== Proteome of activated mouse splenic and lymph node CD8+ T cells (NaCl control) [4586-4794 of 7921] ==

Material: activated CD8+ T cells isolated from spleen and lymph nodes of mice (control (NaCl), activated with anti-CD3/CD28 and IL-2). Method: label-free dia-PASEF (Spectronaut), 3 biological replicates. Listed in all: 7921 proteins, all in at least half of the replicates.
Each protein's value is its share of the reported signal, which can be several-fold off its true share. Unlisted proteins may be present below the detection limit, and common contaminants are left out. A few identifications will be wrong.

Tcell receptor chain (Q7TND8): 19 ppm; Inactive tyrosine-protein kinase PEAK1 (Peak1): 19 ppm; Gametogenetin-binding protein 2 (Ggnbp2): 19 ppm; Prenylcysteine oxidase 1 (Pcyox1): 19 ppm; Cyclic AMP-dependent transcription factor ATF-2 (Atf2): 19 ppm; Solute carrier family 35 member F2 (Slc35f2): 19 ppm; Transforming growth factor beta receptor type 3 (Tgfbr3): 19 ppm; Receptor-type tyrosine-protein phosphatase alpha (Ptpra): 19 ppm; Thymocyte selection-associated high mobility group box protein TOX (Tox): 19 ppm; Complex III assembly factor LYRM7 (Lyrm7): 19 ppm.
Protein MMS22-like (Mms22l): 19 ppm; Histone-lysine N-methyltransferase, H3 lysine-36-specific (Nsd1): 19 ppm; Kinesin light chain 3 (Klc3): 19 ppm; Glycosylated lysosomal membrane protein (Glmp): 19 ppm; RING finger and CHY zinc finger domain-containing protein 1 (Rchy1): 19 ppm; Caspase-2 (Casp2): 19 ppm; Transcription termination factor 3, mitochondrial (Mterf3): 19 ppm; Large ribosomal subunit protein uL2m (Mrpl2): 19 ppm; Tyrosine-protein phosphatase non-receptor type 12 (Ptpn12): 19 ppm; Delta(24)-sterol reductase (Dhcr24): 19 ppm.
Transmembrane protein 19 (Tmem19): 19 ppm; Ubinuclein-2 (Ubn2): 19 ppm; Phosphatidylinositol-3-phosphate phosphatase MTMR1 (Mtmr1): 19 ppm; DDB1- and CUL4-associated factor 5 (Dcaf5): 19 ppm; Trimethyllysine dioxygenase, mitochondrial (Tmlhe): 19 ppm; IQ motif-containing GTPase-activating protein 3 (Iqgap3): 19 ppm; TBC1 domain family member 13 (Tbc1d13): 19 ppm; NFX1-type zinc finger-containing protein 1 (Znfx1): 19 ppm; Interferon-activable protein 203 (Ifi203): 19 ppm; E1A-binding protein p400 (Ep400): 19 ppm.
Rab9 effector protein with kelch motifs (Rabepk): 19 ppm; Diphthine methyltransferase (Dph7): 19 ppm; 4'-phosphopantetheine phosphatase (Pank4): 19 ppm; COMM domain-containing protein 2 (Commd2): 19 ppm; Trinucleotide repeat-containing gene 6A protein (Tnrc6a): 19 ppm; Mitogen-activated protein kinase kinase kinase 7 (Map3k7): 19 ppm; Endoribonuclease ZC3H12A (Zc3h12a): 19 ppm; SLIT-ROBO Rho GTPase-activating protein 2 (Srgap2): 19 ppm; Histone H3-like centromeric protein A (Cenpa): 19 ppm; Mitogen-activated protein kinase kinase kinase kinase 2 (Map4k2): 19 ppm.
Ubiquitin-like domain-containing CTD phosphatase 1 (Ublcp1): 19 ppm; High affinity 3',5'-cyclic-AMP phosphodiesterase 7A (Pde7a): 19 ppm; Transcription factor RelB (Relb): 19 ppm; Methionine synthase (Mtr): 19 ppm; H2-Q1 protein (H2-Q1): 19 ppm; Conserved oligomeric Golgi complex subunit 3 (Cog3): 19 ppm; Vomeronasal 2, receptor 13 (Vmn2r13): 19 ppm; Golgi reassembly-stacking protein 1 (Gorasp1): 19 ppm; Titin (Ttn): 19 ppm; Spindle and centriole-associated protein 1 (Spice1): 19 ppm.
TELO2-interacting protein 1 homolog (Tti1): 19 ppm; MICOS complex subunit Mic25 (Chchd6): 19 ppm; Beta-2-syntrophin (Sntb2): 19 ppm; Nck-associated protein 5-like (Nckap5l): 19 ppm; Spermatogenesis-associated protein 13 (Spata13): 19 ppm; Centrosomal protein 192 (Cep192): 19 ppm; Zinc finger CCHC domain-containing protein 9 (Zcchc9): 19 ppm; Glucosamine-6-phosphate deaminase 2 (Gnpda2): 19 ppm; Zinc finger protein 597 (Zfp597): 19 ppm; WD repeat domain phosphoinositide-interacting protein 2 (Wipi2): 19 ppm.
Serine/threonine-protein kinase Nek6 (Nek6): 19 ppm; Mediator of RNA polymerase II transcription subunit 12 (Med12): 19 ppm; Kinesin-like protein KIF18B (Kif18b): 19 ppm; Splicing factor ESS-2 homolog (Ess2): 19 ppm; Autophagy-related protein 16-1 (Atg16l1): 19 ppm; LIM domain-binding protein 1 (Ldb1): 18 ppm; Huntingtin-interacting protein 1-related protein (Hip1r): 18 ppm; GTP-binding protein 10 (Gtpbp10): 18 ppm; 5-formyltetrahydrofolate cyclo-ligase (Mthfsl): 18 ppm; HAUS augmin-like complex subunit 2 (Haus2): 18 ppm.
Toll-interacting protein (Tollip): 18 ppm; Pyruvate carboxylase (Pcx): 18 ppm; 5'-nucleotidase domain-containing 2 (Nt5dc2): 18 ppm; Mitochondrial ribosome-associated GTPase 1 (Mtg1): 18 ppm; Phosphatidylinositol-3,5-bisphosphate 3-phosphatase MTMR6 (Mtmr6): 18 ppm; F-box only protein 6 (Fbxo6): 18 ppm; Probable RNA-binding protein EIF1AD (Eif1ad): 18 ppm; Retinoblastoma-associated protein (Rb1): 18 ppm; N-alpha-acetyltransferase 38, NatC auxiliary subunit (Naa38): 18 ppm; Synaptosomal-associated protein 47 (Snap47): 18 ppm.
Golgi autoantigen, golgin subfamily b, macrogolgin 1 (Golgb1): 18 ppm; ATPase family gene 2 protein homolog B (Afg2b): 18 ppm; WASH complex subunit 3 (Washc3): 18 ppm; tRNA (cytosine(72)-C(5))-methyltransferase NSUN6 (Nsun6): 18 ppm; Conserved oligomeric Golgi complex subunit 2 (Cog2): 18 ppm; COP9 signalosome complex subunit 9 (Cops9): 18 ppm; RIKEN cDNA 2700097O09 gene (2700097O09Rik): 18 ppm; SHC-transforming protein 1 (Shc1): 18 ppm; Serine/threonine-protein kinase TBK1 (Tbk1): 18 ppm; Zinc finger CCCH-type with G patch domain-containing protein (Zgpat): 18 ppm.
FAST kinase domain-containing protein 2, mitochondrial (Fastkd2): 18 ppm; Protein N-lysine methyltransferase METTL21D (Vcpkmt): 18 ppm; Ras-related protein Ral-A (Rala): 18 ppm; Ankyrin repeat and MYND domain-containing protein 2 (Ankmy2): 18 ppm; Iron-sulfur cluster transfer protein NUBPL (Nubpl): 18 ppm; Serine-protein kinase ATM (Atm): 18 ppm; UPF0547 protein C16orf87 homolog (Q9CR55): 18 ppm; Aldehyde dehydrogenase X, mitochondrial (Aldh1b1): 18 ppm; Guanylate-binding protein 7 (Gbp7): 18 ppm; Cryptochrome-2 (Cry2): 18 ppm.
Uncharacterized protein C9orf40 homolog (D030056L22Rik): 18 ppm; Kelch-like protein 9 (Klhl9): 18 ppm; Fatty-acid amide hydrolase 1 (Faah): 18 ppm; Zinc finger CCCH domain-containing protein 8 (Zc3h8): 18 ppm; SID1 transmembrane family member 2 (Sidt2): 18 ppm; Histocompatibility 2, M region locus 3 (H2-M3): 18 ppm; Persulfide dioxygenase ETHE1, mitochondrial (Ethe1): 18 ppm; Tight junction protein 2 (Tjp2): 18 ppm; Protein FAM169B (Fam169b): 18 ppm; Polypeptide N-acetylgalactosaminyltransferase 2 (Galnt2): 18 ppm.
GA-binding protein subunit beta-1 (Gabpb1): 18 ppm; Myotubularin-related protein 9 (Mtmr9): 18 ppm; Sodium channel modifier 1 (Scnm1): 18 ppm; Very long chain fatty acid elongase 5 (Elovl5): 18 ppm; Tissue alpha-L-fucosidase (Fuca1): 18 ppm; Tripartite motif-containing protein 26 (Trim26): 18 ppm; Alanine aminotransferase 2 (Gpt2): 18 ppm; CTD small phosphatase-like protein 2 (Ctdspl2): 18 ppm; Protein tyrosine phosphatase type IVA 2 (Ptp4a2): 18 ppm; NADH dehydrogenase [ubiquinone] iron-sulfur protein 4, mitochondrial (Ndufs4): 18 ppm.
Ubiquitin-like protein ATG12 (Atg12): 18 ppm; Kinesin light chain (Klc2): 18 ppm; Calcium uptake protein 2, mitochondrial (Micu2): 18 ppm; WD repeat-containing protein 53 (Wdr53): 18 ppm; Telomeric repeat-binding factor 2-interacting protein 1 (Terf2ip): 18 ppm; Epimerase family protein SDR39U1 (Sdr39u1): 18 ppm; Protein YIPF3 (Yipf3): 18 ppm; Golgin subfamily A member 4 (Golga4): 18 ppm; Transcription intermediary factor 1-alpha (Trim24): 18 ppm; Kinase suppressor of Ras 1 (Ksr1): 18 ppm.
Lysine-specific demethylase PHF2 (Phf2): 18 ppm; Protein phosphatase Slingshot homolog 2 (Ssh2): 18 ppm; Cyclin-dependent kinase 5 (Cdk5): 18 ppm; Vacuolar protein sorting-associated protein 18 homolog (Vps18): 18 ppm; BolA-like protein 3 (Bola3): 18 ppm; ADP-ribose glycohydrolase OARD1 (Oard1): 18 ppm; Suppressor of fused homolog (Sufu): 18 ppm; mRNA decay activator protein ZFP36 (Zfp36): 18 ppm; Protein PET117 homolog, mitochondrial (Pet117): 18 ppm; BAG family molecular chaperone regulator 3 (Bag3): 18 ppm.
PHD finger protein 14 (Phf14): 18 ppm; 1,5-anhydro-D-fructose reductase (Akr1e2): 18 ppm; Membrane-bound acylglycerophosphatidylinositol O-acyltransferase MBOAT7 (Mboat7): 18 ppm; Hemogen (Hemgn): 18 ppm; Iron-responsive element-binding protein 2 (Ireb2): 18 ppm; Hydroxyacylglutathione hydrolase, mitochondrial (Hagh): 18 ppm; Metallothionein-2 (Mt2): 18 ppm; ADP-ribosylation factor-binding protein GGA2 (Gga2): 18 ppm; Transcription factor MafF (Maff): 18 ppm; CDK5 regulatory subunit-associated protein 3 (Cdk5rap3): 18 ppm.
Caspase recruitment domain-containing protein 11 (Card11): 18 ppm; Retinoic acid-induced protein 1 (Rai1): 18 ppm; Tubulin--tyrosine ligase (Ttl): 18 ppm; Protein C-ets-1 (Ets1): 18 ppm; Zinc finger ZZ-type and EF-hand domain-containing protein 1 (Zzef1): 18 ppm; Protein AAR2 homolog (Aar2): 18 ppm; BLOC-1-related complex subunit 7 (Borcs7): 18 ppm; Claspin (Clspn): 18 ppm; RIKEN cDNA 8030462N17 gene (8030462N17Rik): 18 ppm; AMMECR1-like protein (Ammecr1l): 18 ppm.
tRNA N(3)-cytidine methyltransferase METTL2 (Mettl2): 18 ppm; CTD nuclear envelope phosphatase 1 (Ctdnep1): 18 ppm; Sphingomyelin phosphodiesterase 2 (Smpd2): 18 ppm; NAD-dependent protein deacetylase sirtuin-7 (Sirt7): 18 ppm; Zinc finger CCHC domain-containing protein 2 (Zcchc2): 18 ppm; Translocation protein SEC63 homolog (Sec63): 18 ppm; Interleukin-1 receptor-associated kinase 4 (Irak4): 18 ppm; Intermediate conductance calcium-activated potassium channel protein 4 (Kcnn4): 18 ppm; Glucocorticoid receptor (Nr3c1): 18 ppm; T-cell immunoreceptor with Ig and ITIM domains (Tigit): 18 ppm.
Cyclin-T2 (Ccnt2): 18 ppm; Ceramide synthase 5 (Cers5): 18 ppm; All trans-polyprenyl-diphosphate synthase PDSS1 (Pdss1): 18 ppm; Phosphatidylinositol-3,5-bisphosphate 3-phosphatase MTMR2 (Mtmr2): 18 ppm; Sorting nexin-20 (Snx20): 18 ppm; 2-methoxy-6-polyprenyl-1,4-benzoquinol methylase, mitochondrial (Coq5): 17 ppm; Zinc finger protein 609 (Znf609): 17 ppm; 3-oxoacyl-[acyl-carrier-protein] synthase, mitochondrial (Oxsm): 17 ppm; Protein C19orf12 homolog (Q8WUR0): 17 ppm; Cytokine-inducible SH2-containing protein (Cish): 17 ppm.
Inhibitor of growth protein 2 (Ing2): 17 ppm; Traf2 and NCK-interacting protein kinase (Tnik): 17 ppm; Centromere protein F (Cenpf): 17 ppm; F-BAR domain only protein 1 (Fcho1): 17 ppm; Zinc finger protein 511 (Znf511): 17 ppm; AT-rich interactive domain-containing protein 1B (Arid1b): 17 ppm; Dual specificity protein phosphatase 12 (Dusp12): 17 ppm; Phosphatidylglycerophosphatase and protein-tyrosine phosphatase 1 (Ptpmt1): 17 ppm; Zinc transporter ZIP10 (Slc39a10): 17 ppm; Multiple coagulation factor deficiency protein 2 homolog (Mcfd2): 17 ppm.
Deoxyguanosine kinase, mitochondrial (Dguok): 17 ppm; DnaJ homolog subfamily A member 4 (Dnaja4): 17 ppm; Keratinocyte-associated transmembrane protein 2 (Kct2): 17 ppm; SH2 domain-containing protein 3C (Sh2d3c): 17 ppm; Centriolin (Cntrl): 17 ppm; Ubiquitin carboxyl-terminal hydrolase 25 (Usp25): 17 ppm; Egl nine homolog 1 (Egln1): 17 ppm; LanC-like protein 3 (Lancl3): 17 ppm; NADH dehydrogenase [ubiquinone] 1 alpha subcomplex subunit 3 (Ndufa3): 17 ppm; Complement component receptor 1-like protein (Cr1l): 17 ppm.
TATA box-binding protein-associated factor RNA polymerase I subunit B (Taf1b): 17 ppm; Protein Niban 2 (Niban2): 17 ppm; NAD-dependent protein deacylase sirtuin-5, mitochondrial (Sirt5): 17 ppm; UBX domain-containing protein 2A (Ubxn2a): 17 ppm; AT-rich interactive domain-containing protein 3A (Arid3a): 17 ppm; 5-aminolevulinate synthase, non-specific, mitochondrial (Alas1): 17 ppm; E3 ubiquitin ligase TRAF3IP2 (Traf3ip2): 17 ppm; Late secretory pathway protein AVL9 homolog (Avl9): 17 ppm; Multifunctional procollagen lysine hydroxylase and glycosyltransferase LH3 (Plod3): 17 ppm.